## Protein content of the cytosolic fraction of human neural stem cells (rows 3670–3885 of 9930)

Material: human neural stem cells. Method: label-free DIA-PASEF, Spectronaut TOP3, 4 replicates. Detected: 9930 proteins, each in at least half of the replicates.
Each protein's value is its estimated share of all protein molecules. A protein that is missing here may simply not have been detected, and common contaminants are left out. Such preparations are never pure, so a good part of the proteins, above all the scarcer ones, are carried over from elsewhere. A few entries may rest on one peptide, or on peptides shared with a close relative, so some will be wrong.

| Rank | Gene name | Abundance (ppm) | Annotated in |
| --- | --- | --- | --- |
| 3670 | WNK3 | 45 | cytoplasm |
| 3671 | NID1 | 45 | secreted and extracellular space |
| 3672 | HMCN2 | 45 | secreted and extracellular space |
| 3673 | CHD6 | 45 | nucleus and nucleoplasm |
| 3674 | ZMIZ1 | 45 | nucleus and nucleoplasm |
| 3675 | AHCYL1 | 45 | endoplasmic reticulum and cytoplasm |
| 3676 | BOD1 | 45 | cytoplasm and cytoskeleton |
| 3677 | WASHC3 | 45 | early endosome |
| 3678 | GSK3A | 45 |  |
| 3679 | SH3BGRL2 | 44 | nucleus |
| 3680 | SMC6 | 44 | nucleus and chromosome |
| 3681 | PDLIM4 | 44 | cytoplasm and cytoskeleton |
| 3682 | TOR1A | 44 | endoplasmic reticulum and nucleus |
| 3683 | NDUFB7 | 44 | mitochondrion |
| 3684 | MEX3A | 44 | cytoplasm and nucleus |
| 3685 | MED4 | 44 | nucleus |
| 3686 | B3GLCT | 44 | endoplasmic reticulum |
| 3687 | SRA1 | 44 | nucleus and cytoplasm |
| 3688 | SLAIN2 | 44 | cytoplasm and cytoskeleton |
| 3689 | TUT1 | 44 | nucleus and nucleolus |
| 3690 | RBM33 | 44 | nucleus and cytoplasm |
| 3691 | HMCN1 | 44 | secreted and extracellular space |
| 3692 | PCGF5 | 44 | nucleus and nucleoplasm |
| 3693 | GALNT12 | 44 | Golgi |
| 3694 | ABCC4 | 44 | basolateral cell membrane and apical cell membrane |
| 3695 | DUSP23 | 44 | cytoplasm and cytosol |
| 3696 | NSRP1 | 44 | nucleus |
| 3697 | MTMR2 | 44 | cytoplasm and early endosome membrane |
| 3698 | UQCRQ | 44 | mitochondrion |
| 3699 | PRTFDC1 | 44 |  |
| 3700 | SMCO4 | 44 | membrane |
| 3701 | SUPT3H | 44 | nucleus |
| 3702 | HIPK3 | 44 | cytoplasm and nucleus |
| 3703 | FNBP1 | 44 | cytoplasm and cytoskeleton |
| 3704 | AKAP8 | 44 | nucleus and nucleolus |
| 3705 | GOLGA3 | 44 | cytoplasm and Golgi |
| 3706 | CTSZ | 44 | lysosome |
| 3707 | VCPIP1 | 44 | nucleus and cytoplasm |
| 3708 | MRPL49 | 44 | mitochondrion |
| 3709 | SELENON | 44 | endoplasmic reticulum |
| 3710 | ZBTB16 | 44 | nucleus and nuclear body |
| 3711 | OTULIN | 44 | cytoplasm |
| 3712 | GPAT4 | 44 | endoplasmic reticulum |
| 3713 | PKP1 | 44 | cell junction and desmosome |
| 3714 | KNSTRN | 44 | nucleus and chromosome |
| 3715 | CSTB | 44 | cytoplasm and nucleus |
| 3716 | NMT2 | 44 | cytoplasm and membrane |
| 3717 | ARHGEF1 | 44 | cytoplasm and membrane |
| 3718 | ERCC3 | 44 | nucleus |
| 3719 | SEL1L | 44 | endoplasmic reticulum |
| 3720 | PLXNB1 | 44 | cell membrane and secreted |
| 3721 | PEX11B | 44 | peroxisome |
| 3722 | PPOX | 44 | mitochondrion |
| 3723 | NEFM | 44 | cytoplasm and cytoskeleton |
| 3724 | NCK2 | 44 | cytoplasm and endoplasmic reticulum |
| 3725 | GET4 | 44 | cytoplasm and cytosol |
| 3726 | PPIE | 44 | nucleus |
| 3727 | DUS2 | 44 | cytoplasm and endoplasmic reticulum |
| 3728 | CTDP1 | 44 | nucleus and cytoplasm |
| 3729 | CBR4 | 44 | mitochondrion |
| 3730 | ARMC9 | 44 | cytoplasm and cytoskeleton |
| 3731 | ERMP1 | 43 | endoplasmic reticulum |
| 3732 | DCP1A | 43 | cytoplasm and p-body |
| 3733 | RNASET2 | 43 | secreted and lysosome |
| 3734 | GEMIN8 | 43 | nucleus and gem |
| 3735 | ACTR3B | 43 | cytoplasm and cytoskeleton |
| 3736 | EPHB2 | 43 | cell membrane and cell projection |
| 3737 | ZHX2 | 43 | nucleus |
| 3738 | MTRES1 | 43 | mitochondrion |
| 3739 | UNG | 43 | mitochondrion and nucleus |
| 3740 | LXN | 43 | cytoplasm |
| 3741 | WDR73 | 43 | cytoplasm and cytoskeleton |
| 3742 | GGA2 | 43 | Golgi and endosome membrane |
| 3743 | TMUB1 | 43 | membrane and postsynaptic cell membrane |
| 3744 | URI1 | 43 | nucleus and cytoplasm |
| 3745 | TIMM21 | 43 | mitochondrion |
| 3746 | NOPCHAP1 | 43 | nucleus |
| 3747 | MED25 | 43 | nucleus |
| 3748 | FAR1 | 43 | peroxisome |
| 3749 | TAOK1 | 43 | cytoplasm |
| 3750 | FXN | 43 | mitochondrion and cytoplasm |
| 3751 | N4BP2 | 43 | cytoplasm |
| 3752 | SCD5 | 43 | endoplasmic reticulum |
| 3753 | BUD23 | 43 | nucleus and nucleoplasm |
| 3754 | PKP2 | 43 | nucleus and cell junction |
| 3755 | SBF1 | 43 | cytoplasm and perinuclear region |
| 3756 | CRNKL1 | 43 | nucleus |
| 3757 | TRAPPC2L | 43 | cytoplasm and perinuclear region |
| 3758 | MTMR4 | 43 | early endosome membrane and recycling endosome membrane |
| 3759 | ASAP3 | 43 | cytoplasm |
| 3760 | MFN2 | 43 | mitochondrion |
| 3761 | BET1 | 43 | endoplasmic reticulum and Golgi |
| 3762 | MEF2A | 43 | nucleus |
| 3763 | SERPINB9 | 43 | cytoplasm |
| 3764 | CACNA2D2 | 43 | membrane |
| 3765 | TRIP11 | 43 | Golgi and cytoplasm |
| 3766 | KIF14 | 43 | nucleus and cytoplasm |
| 3767 | VPS52 | 43 | Golgi and endosome membrane |
| 3768 | SLX9 | 43 | nucleus and nucleolus |
| 3769 | IDUA | 43 | lysosome |
| 3770 | NOP14 | 43 | nucleus and nucleolus |
| 3771 | SUMO1 | 43 | nucleus and cytoplasm |
| 3772 | MRPL54 | 43 | mitochondrion |
| 3773 | SKA1 | 43 | cytoplasm and cytoskeleton |
| 3774 | PPIL3 | 43 |  |
| 3775 | RAB4B | 43 | cell membrane and early endosome membrane |
| 3776 | TBL1X | 43 | nucleus |
| 3777 | WIPF2 | 43 | cytoplasm and cytoskeleton |
| 3778 | PCYOX1L | 43 | secreted |
| 3779 | GPCPD1 | 43 | cytoplasm and cytosol |
| 3780 | HSPA4L | 43 | cytoplasm and nucleus |
| 3781 | ATP6V1B1 | 43 | apical cell membrane and basolateral cell membrane |
| 3782 | GAN | 43 | cytoplasm and cytoskeleton |
| 3783 | MFSD10 | 43 | nucleus and cell membrane |
| 3784 | SLC4A7 | 43 | basolateral cell membrane and apical cell membrane |
| 3785 | HARS2 | 43 | mitochondrion |
| 3786 | FAM120B | 43 | nucleus |
| 3787 | PHKG2 | 42 |  |
| 3788 | KIAA1217 | 42 | cytoplasm and cytoskeleton |
| 3789 | WDR36 | 42 | nucleus and nucleolus |
| 3790 | CLCC1 | 42 | endoplasmic reticulum |
| 3791 | CDIPT | 42 | endoplasmic reticulum and cell membrane |
| 3792 | NEFL | 42 | cell projection and axon |
| 3793 | TRAPPC11 | 42 | Golgi |
| 3794 | DST | 42 | cytoplasm and cytoskeleton |
| 3795 | FKBP7 | 42 | endoplasmic reticulum |
| 3796 | BLOC1S2 | 42 | cytoplasm and cytoskeleton |
| 3797 | RPF2 | 42 | nucleus and nucleolus |
| 3798 | KIDINS220 | 42 | membrane and late endosome |
| 3799 | CENPU | 42 | cytoplasm and nucleus |
| 3800 | MTFP1 | 42 | mitochondrion |
| 3801 | WDCP | 42 |  |
| 3802 | PRKCI | 42 | cytoplasm and membrane |
| 3803 | C8orf33 | 42 |  |
| 3804 | ACAA1 | 42 | peroxisome |
| 3805 | ANKRD66 | 42 |  |
| 3806 | SMAP1 | 42 | cell membrane |
| 3807 | PML | 42 | nucleus and nucleoplasm |
| 3808 | VIRMA | 42 | nucleus and nucleoplasm |
| 3809 | FECH | 42 | mitochondrion |
| 3810 | DBT | 42 | mitochondrion |
| 3811 | UBE2Q1 | 42 | nucleus and cell projection |
| 3812 | BIRC6 | 42 | Golgi and endosome |
| 3813 | SLC5A6 | 42 | cell membrane and apical cell membrane |
| 3814 | COMMD1 | 42 | nucleus and cytoplasm |
| 3815 | CADM4 | 42 | membrane |
| 3816 | ERCC6L | 42 | chromosome and centromere |
| 3817 | CROT | 42 | peroxisome |
| 3818 | MMTAG2 | 42 |  |
| 3819 | SF3B5 | 42 | nucleus |
| 3820 | DYNLRB1 | 42 | cytoplasm and cytoskeleton |
| 3821 | MIA2 | 42 | endoplasmic reticulum |
| 3822 | USP16 | 42 | nucleus and cytoplasm |
| 3823 | ADA | 42 | cell membrane and cell junction |
| 3824 | ARMCX1 | 42 | mitochondrion |
| 3825 | NDUFB9 | 42 | mitochondrion |
| 3826 | ALG2 | 42 | endoplasmic reticulum |
| 3827 | PI4K2A | 42 | Golgi and membrane raft |
| 3828 | SURF6 | 42 | nucleus and nucleoplasm |
| 3829 | NSD2 | 42 | nucleus and chromosome |
| 3830 | FAM177A1 | 42 |  |
| 3831 | CMTM3 | 42 | membrane |
| 3832 | SORBS2 | 42 | cytoplasm and perinuclear region |
| 3833 | CTCF | 42 | nucleus and nucleoplasm |
| 3834 | SEMA4C | 42 | postsynaptic density membrane and cytoplasmic vesicle |
| 3835 | BRCC3 | 42 | nucleus and cytoplasm |
| 3836 | RAB34 | 42 | cytoplasm and Golgi |
| 3837 | USP15 | 42 | cytoplasm and nucleus |
| 3838 | TRIM27 | 42 | nucleus and cytoplasm |
| 3839 | METTL2B | 42 | cytoplasm |
| 3840 | NSUN5 | 42 | nucleus and nucleolus |
| 3841 | FBXO7 | 42 | cytoplasm and nucleus |
| 3842 | PRKAB2 | 42 |  |
| 3843 | ABCA12 | 42 | cytoplasmic vesicle and secretory vesicle membrane |
| 3844 | MPC2 | 42 | mitochondrion |
| 3845 | SLC12A2 | 41 | basolateral cell membrane |
| 3846 | SCAMP2 | 41 | Golgi and recycling endosome membrane |
| 3847 | RNPS1 | 41 | nucleus and cytoplasm |
| 3848 | NUB1 | 41 | nucleus |
| 3849 | DOCK11 | 41 |  |
| 3850 | HMGCL | 41 | mitochondrion and peroxisome |
| 3851 | DNAJC16 | 41 | endoplasmic reticulum |
| 3852 | TMT1A | 41 | lipid droplet and endoplasmic reticulum |
| 3853 | ABAT | 41 | mitochondrion |
| 3854 | TNS3 | 41 | cell junction and focal adhesion |
| 3855 | SCAF11 | 41 | nucleus |
| 3856 | SLC27A1 | 41 | cell membrane and endomembrane system |
| 3857 | VWA8 | 41 | mitochondrion and peroxisome |
| 3858 | ATP6V0A2 | 41 | cell membrane and endosome membrane |
| 3859 | PAXBP1 | 41 | nucleus |
| 3860 | TRNAU1AP | 41 | nucleus and cytoplasm |
| 3861 | BBS7 | 41 | cell projection and cilium membrane |
| 3862 | ESPL1 | 41 | cytoplasm and nucleus |
| 3863 | DUS3L | 41 |  |
| 3864 | SELENOS | 41 | endoplasmic reticulum and cytoplasm |
| 3865 | ANAPC1 | 41 |  |
| 3866 | AGPAT1 | 41 | endoplasmic reticulum |
| 3867 | CNTNAP3 | 41 | cell membrane and secreted |
| 3868 | CBLL1 | 41 | nucleus and nucleoplasm |
| 3869 | CISD1 | 41 | mitochondrion |
| 3870 | ISCA1 | 41 | mitochondrion |
| 3871 | AACS | 41 | cytoplasm and cytosol |
| 3872 | NFXL1 | 41 | membrane |
| 3873 | ADI1 | 41 | cytoplasm and nucleus |
| 3874 | F8A1 | 41 | cytoplasm and nucleus |
| 3875 | PPP6R1 | 41 | cytoplasm |
| 3876 | CUL9 | 41 | cytoplasm |
| 3877 | NIPSNAP2 | 41 | mitochondrion |
| 3878 | PDIA5 | 41 | endoplasmic reticulum |
| 3879 | IK | 41 | nucleus and nucleoplasm |
| 3880 | ABHD17B | 41 | cell membrane and recycling endosome membrane |
| 3881 | MPZL1 | 41 | membrane |
| 3882 | ZBTB9 | 41 | nucleus |
| 3883 | YAP1 | 41 | cytoplasm and nucleus |
| 3884 | FOXK1 | 41 | nucleus and cytoplasm |
| 3885 | SPAG5 | 41 | cytoplasm and cytoskeleton |